# LOC100796793, Galactokinase, Glycine max

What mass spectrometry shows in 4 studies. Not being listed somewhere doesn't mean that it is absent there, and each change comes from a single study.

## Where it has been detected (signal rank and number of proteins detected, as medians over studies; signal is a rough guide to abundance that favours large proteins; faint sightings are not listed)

* alternative protein food: rank 600 of 4300 (1 study)
* leaf: rank 1000 of 7200 (1 study)
* root: rank 2000 of 5500 (1 study)
* seed: rank 2400 of 3500 (1 study)